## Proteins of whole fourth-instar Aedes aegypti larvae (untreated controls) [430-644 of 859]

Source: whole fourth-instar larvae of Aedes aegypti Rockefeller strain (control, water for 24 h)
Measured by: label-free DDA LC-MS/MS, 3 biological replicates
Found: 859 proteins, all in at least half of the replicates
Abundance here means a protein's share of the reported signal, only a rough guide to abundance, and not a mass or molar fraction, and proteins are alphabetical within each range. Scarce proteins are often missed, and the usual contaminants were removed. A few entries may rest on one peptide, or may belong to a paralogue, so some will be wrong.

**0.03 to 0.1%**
5563654 (SUMO-activating enzyme subunit 1) [Q0C785]; 5564124 (NADP-dependent oxidoreductase domain-containing protein) [Q17DN2]; 5566493 (Mucin/alpha-tectorin) [A0A1S4FAM4]; 5566654 (NADH dehydrogenase [ubiquinone] flavoprotein 2, mitochondrial) [Q1HRL6]; 5567070 (60S ribosomal protein L26) [Q178R6]; 5567232 (Uncharacterized protein) [A0A6I8U948]; 5567358 (Vanin-like protein 1 precursor, putative) [A0A1S4FCJ9]; 5568444 (Muscle lim protein) [A0A6R5I4H7]; 5569430 (Dihydropyrimidinase) [A0A1S4FHC5].
5569609 (Uncharacterized protein) [Q17LR0]; 5569700 (small monomeric GTPase) [Q170P3]; 5569899 (Uncharacterized protein) [A0A6I8TAH2]; 5570456 (Neuronal cell adhesion molecule) [A0A6I8TUF0]; 5570664 (Uncharacterized protein) [Q16YP3]; 5571520 (Aminopeptidase) [A0A1S4FLB4]; 5571596 (Arginine kinase) [A0A6I8THM1]; 5572296 (Uncharacterized protein) [A0A1S4EZQ7]; 5572374 (Xaa-pro aminopeptidase) [A0A1S4FNB2].
5573038 (Dihydropyrimidine dehydrogenase) [A0A6I8TTK0]; 5573116 (Cytochrome P450) [A0A6I8T605]; 5573293 (Carboxylic ester hydrolase) [Q16T49]; 5574015 (Troponin I) [Q16RS7]; 5574263 (Uncharacterized protein) [A0A6I8U879]; 5576784 (Glycine N-methyltransferase) [Q16L48]; 5578147 (thioredoxin-dependent peroxiredoxin) [Q16IW1]; 5578748 (heterogeneous nuclear ribonucleoprotein M isoform X2) [Q17EV4]; M9NCK7 (Adducin isoform A).
Q172H3 (Ferritin).

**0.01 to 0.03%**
110673991 (Vesicle-fusing ATPase) [Q17GP3]; 110676139 (Heat shock 70 kDa protein cognate 4) [A0A6I8U9C1]; 110676505 (Uncharacterized protein) [A0A6I8U1N1]; 110677031 (Coatomer subunit gamma) [A0A6I8U583]; 110678469 (Putative ubiquinone oxidoreductase ndufs8/23 kDa subunit) [A0A0N8ERX8]; 110681281 (Uncharacterized protein) [Q17IE6]; 23687505 (Glutathione transferase) [A0A1S4G560]; 23687683 (Hypoxia up-regulated protein 1) [A0A1S4G5N6]; 23687857 (Nop domain-containing protein) [A0A6I8TRB9]; 23687880 (Angiotensin-converting enzyme) [A0A1S4G6D0]; 23687920 (cuticle protein 12.5) [J9E921]; 23687936 (Large ribosomal subunit protein uL23 N-terminal domain-containing protein) [J9HFM9]; 5563554 (Peroxisome assembly factor-2 (peroxisomal-type ATPase 1)) [A0A6I8T2V8]; 5563686 (40S ribosomal protein S21) [Q1HR25]; 5563701 (Ig-like domain-containing protein) [A0A2C9GG53]; 5563763 (Sulfite oxidase) [A0A6I8TPU9]; 5563914 (Enoyl-[acyl-carrier-protein] reductase, mitochondrial) [Q17E09]; 5563946 (Replication protein A C-terminal domain-containing protein) [Q16GV5]; 5563960 (Splicing factor, putative) [A0A1S4F6E3]; 5563966 (Glucose dehydrogenase) [A0A6I8T8W7]; 5564045 (Ubiquitin-like modifier-activating enzyme 5) [A0A6I8T6U3]; 5564158 (Acyl-coa dehydrogenase) [A0A1S4F6S3]; 5564288 (Uncharacterized protein) [Q16GG6]; 5564296 (Glyoxalase I) [A0A1S4G1K4]; 5564387 (Pupal cuticle protein 78E, putative) [A0A6I8TQ16]; 5564424 (CHK domain-containing protein) [A0A1S4G1S2]; 5564765 (RIC3 domain-containing protein) [A0A6I8TTI9].
5564842 (Rho-GAP domain-containing protein) [A0A1S4G879]; 5564860 (RNA helicase) [A0A1S4F806]; 5564865 (Uncharacterized protein) [A0A6S4FNC5]; 5565051 (26S protease regulatory subunit S10b) [Q1HQM1]; 5565246 (Glutamate synthase (NADH)) [A0A6I8TQA0]; 5565274 (Argininosuccinate synthase) [A0A6I8T9Y3]; 5565353 (Methionine aminopeptidase 2) [Q17BZ1]; 5565513 (Glycogenin) [A0A6I8TGF3]; 5565782 (Sec24B protein, putative) [A0A1S4F969]; 5566028 (Uncharacterized protein) [Q17B09]; 5566214 (C2H2-type domain-containing protein) [A0A6I8T7V1]; 5566322 (Ornithine--oxo-acid aminotransferase) [A0A1S4FA38]; 5566585 (GCS light chain) [A0A1S4EWT7]; 5566668 (Succinate--CoA ligase) [A0A6I8T860]; 5566722 (PHB domain-containing protein) [A0A6I8U321]; 5566827 (Adenosine deaminase) [A0A1S4FB76]; 5567033 (Glucose-methanol-choline oxidoreductase N-terminal domain-containing protein) [Q178U1]; 5567077 (Clip-Domain Serine Protease family E. Protease homologue) [A0A1S4FBQ4]; 5567167 (MICOS complex subunit) [Q1HQI8]; 5567242 (Uncharacterized protein) [Q17MT0]; 5567290 (heterogeneous nuclear ribonucleoprotein H3 isoform X1) [Q178C4]; 5567298 (Chromo domain-containing protein) [A0A1S4FFK1]; 5567495 (Clathrin light chain) [A0A6I8T482]; 5567559 (Histone H3) [Q177E2]; 5567647 (Uncharacterized protein) [A0A6I8U5P4]; 5567772 (CN hydrolase domain-containing protein) [A0A1S4EV34]; 5567821 (NADH dehydrogenase [ubiquinone] 1 beta subcomplex subunit 8, mitochondrial) [Q17MK2].
5567857 (26S proteasome non-ATPase regulatory subunit 2) [Q176M6]; 5568113 (programmed cell death protein 5) [Q175U6]; 5568139 (Uncharacterized protein) [A0A6I8TMJ8]; 5568363 (Clip-Domain Serine Protease family B. Protease homologue) [A0A1S4EXU1]; 5568403 (Uncharacterized protein) [Q174Q3]; 5568414 (Protein yellow) [A0A1S4FEX1]; 5568472 (ATP-dependent 6-phosphofructokinase) [A0A6I8TDB1]; 5568701 (Uncharacterized protein) [Q173Q3]; 5568717 (DEK C-terminal domain-containing protein) [A0A6I8TE05]; 5568802 (Uncharacterized protein) [A0A1S4EXY1]; 5568828 (NADH dehydrogenase [ubiquinone] 1 alpha subcomplex subunit 12) [Q17M02]; 5568862 (Ubiquilin-like protein) [Q173F1]; 5568916 (Aminopeptidase) [A0A6I8TW99]; 5569174 (Uncharacterized protein) [A0A1S4FGF0]; 5569183 (titin homolog isoform X7) [Q172D1]; 5569497 (NADH dehydrogenase [ubiquinone] flavoprotein 1, mitochondrial) [Q1HR11]; 5569514 (T-complex protein 1 subunit delta) [Q171B7]; 5569547 (Eukaryotic translation initiation factor 3 subunit B) [A0A6I8TEN4]; 5569982 (PHD-type domain-containing protein) [A0A6I8TF91]; 5570063 (Uncharacterized protein) [Q17LJ3]; 5570090 (RNA-binding protein) [A0A6I8T4Y3]; 5570159 (UMP-CMP kinase) [Q16ZN6]; 5570228 (Arrestin C-terminal-like domain-containing protein) [Q16ZJ0]; 5570237 (Double-stranded RNA-binding protein zn72d) [A0A1S4FIN9]; 5570330 (Uncharacterized protein) [A0A6I8T4U6]; 5570396 (Uncharacterized protein) [Q16Z72]; 5570462 (Ablim) [A0A6I8U0I9].
5570524 (Proteasome inhibitor PI31 subunit) [Q17LA8]; 5570648 (Cystathionine beta-synthase) [Q16YQ8]; 5570670 (NADH dehydrogenase [ubiquinone] 1 beta subcomplex subunit 7) [A0A6I8TFY4]; 5570746 (Kinesin-like protein) [A0A6I8TFZ8]; 5570786 (Metalloprotease m41 ftsh) [A0A1S4FJU4]; 5570810 (Acyl-coenzyme A oxidase) [Q16YD0]; 5570958 (Loquacious) [A0A1S4FKA5]; 5571175 (Deoxyribonuclease I, putative) [A0A1S4FKS5]; 5571208 (Xaa-pro dipeptidase pepd/pepq(e.coli)) [A0A1S4FKR6]; 5571242 (Uncharacterized protein) [A0A6I8TIC8]; 5571293 (Glycerol-3-phosphate dehydrogenase) [A0A1S4EZ75]; 5571298 (Uncharacterized protein) [Q17KR8]; 5571381 (glutathione transferase) [A0A6I8U3X8]; 5571429 (Complex I-B17) [Q16WX6]; 5571500 (Proteasome activator subunit REG) [A0A1S4EZB3]; 5571567 (Glutathione synthetase) [A0A1S4FLG8]; 5571747 (Inosine-5'-monophosphate dehydrogenase) [Q16WB3]; 5571801 (Hydroxyacyl dehydrogenase) [A0A1S4FM06]; 5571907 (NADH dehydrogenase [ubiquinone] 1 alpha subcomplex subunit 9, mitochondrial) [Q16VZ4]; 5571932 (Phosphotransferase) [A0A6I8THF0]; 5571937 (Uncharacterized protein) [Q16VV9]; 5571939 (Uncharacterized protein) [Q16VV2]; 5572023 (Glyoxalase domain-containing protein 4) [Q17PU4]; 5572081 (Uncharacterized protein) [Q0IEM7]; 5572428 (Macroglobulin/complement) [A0A6I8T5H7]; 5572509 (Glycogen debrancher) [Q16UP5]; 5572601 (Lethal giant larva homologue) [A0A1S4FP71].
5572640 (Uncharacterized protein) [Q17K08]; 5572671 (Glutamine amidotransferase) [A0A6I8T5M0]; 5572911 (Pupal cuticle protein, putative) [A0A1S4G2T5]; 5573138 (Uncharacterized protein) [Q17JK8]; 5573141 (Uncharacterized protein) [Q17JK5]; 5573295 (Aldehyde oxidase) [A0A1S4FQ35]; 5573473 (Uncharacterized protein) [Q17AI3]; 5573490 (Alpha-glucosidase) [Q16SN5]; 5573623 (1,4-alpha-glucan branching enzyme) [Q16SE5]; 5573753 (26S proteasome regulatory subunit 7, psd7) [Q17PP0]; 5573821 (Cysteine desulfurase, mitochondrial) [A0A6I8TJX1]; 5573862 (Uncharacterized protein) [Q16RY8]; 5573896 (Uricase) [Q17J02]; 5573987 (Thioredoxin domain-containing protein) [A0A6I8TS42]; 5574161 (Paramyosin, long form) [A0A6I8TKE6]; 5574255 (LIM zinc-binding domain-containing protein) [Q16RA3]; 5574270 (Integrin alpha second immunoglobulin-like domain-containing protein) [Q16R90]; 5574385 (Complement component) [A0A1S4FSN6]; 5574387 (B30.2/SPRY domain-containing protein) [A0A6I8TWN0]; 5574637 (Uncharacterized protein) [Q16QI6]; 5574675 (Epoxide hydrolase) [Q16QD7]; 5574966 (Alpha-glucosidase) [A0A6I8T708]; 5574980 (26S protease regulatory subunit 6a) [Q17HZ7]; 5575105 (40S ribosomal protein S15) [Q16PF7]; 5575141 (Inositol-1-monophosphatase) [Q17PJ1]; 5575143 (Glycine cleavage system H protein) [Q0IE94]; 5575179 (Uncharacterized protein) [A0A6I8T367].
5575328 (Serine protease) [A0A6I8T5H0]; 5575334 (Phenoloxidase-activating factor 2) [Q17HP3]; 5575654 (Fumarylacetoacetase) [A0A1S4FUR9]; 5575828 (26S protease regulatory subunit) [Q1HQY1]; 5575841 (EF-hand domain-containing protein) [Q16N24]; 5575843 (26S proteasome regulatory subunit S3) [Q16N14]; 5575879 (Uncharacterized protein) [A0A6I8U713]; 5575980 (Uncharacterized protein) [Q16MP9]; 5576012 (Cytoplasmic dynein intermediate chain, (dhic)) [A0A6I8TLD9]; 5576043 (Presequence protease, mitochondrial) [A0A1S4FVU1]; 5576078 (Actin-related protein 3) [Q16MG7]; 5576084 (2-amino-3-ketobutyrate coenzyme a ligase) [A0A1S4FVX9]; 5576223 (Complex I-B15) [Q17H03]; 5576274 (Smoothelin domain-containing protein) [A0A6I8TER3]; 5576483 (4a-hydroxytetrahydrobiopterin dehydratase) [A0A1S4F318]; 5576570 (Arginine/serine-rich splicing factor) [A0A6I8TMS0]; 5576871 (Uncharacterized protein) [A0A6I8U259]; 5577028 (N-acetyltransferase domain-containing protein) [A0A6I8TN45]; 5577105 (DUF3456 domain-containing protein) [A0A1S4FXN3]; 5577227 (Endoplasmic reticulum transmembrane protein) [A0A1S4F3Y5]; 5577242 (Copper chaperone Atox1, putative) [A0A1S4F3Z0]; 5577284 (Uncharacterized protein) [Q16K31]; 5577322 (Uncharacterized protein) [Q17PC9]; 5577372 (Uncharacterized protein) [A0A6I8T3H1]; 5577403 (Low molecular weight protein-tyrosine-phosphatase) [A0A1S4F474]; 5577411 (Aldo-keto reductase) [A0A1S4F3W3]; 5577597 (Uncharacterized protein) [A0A1S4F4A0].
5577763 (Alkaline phosphatase) [A0A6I8T645]; 5577974 (Adhesion regulating molecule 1 (110 kda cell membrane glycoprotein)) [A0A1S4FTJ1]; 5578104 (Regulator of microtubule dynamics protein 1) [Q17FF2]; 5578121 (Proteasome subunit beta) [Q17FD3]; 5578136 (Uncharacterized protein) [Q16IX3]; 5578184 (H/ACA snoRNP protein NHP2) [Q17FC3]; 5578520 (Polypyrimidine tract binding protein) [A0A6I8TP21]; 5578745 (53-BP1_Tudor domain-containing protein) [A0A6I8TUG6]; 5578961 (GTP cyclohydrolase 1 feedback regulatory protein) [A0A1S4G0T1]; 5579041 (Protein transport protein Sec61 subunit beta) [Q1HR43]; 5579044 (Uncharacterized protein) [Q16HL9]; 5579115 (Uncharacterized protein) [A0A1S4F5W8]; 5579359 (Uncharacterized protein) [A0A6I8TZL0]; 5579514 (Calnexin) [A0A6I8TGL8]; 5579809 (Uncharacterized protein) [Q179S6]; 5579822 (Lysosomal Pro-X carboxypeptidase) [Q179R9]; 5579902 (Tyrosine--tRNA ligase) [A0A1S4EXQ5]; 5580010 (Cathepsin b) [A0A1S4FMW6]; 5580157 (Glutaminyl-tRNA synthetase) [Q16Q55]; 5580262 (DNA topoisomerase 2) [A0A1S4G770]; 5580330 (Dolichyl-diphosphooligosaccharide--protein glycosyltransferase subunit 1) [Q16K94]; A0A0N8ES04 (Ribosomal protein L15); AaeL_AAEL001586 (UDP-glucuronosyltransferase) [Q17KR9]; AaeL_AAEL004846 (Protein lin-7 homolog) [Q0IFH1]; Q16WZ0 (Actin-related protein 2/3 complex subunit 4).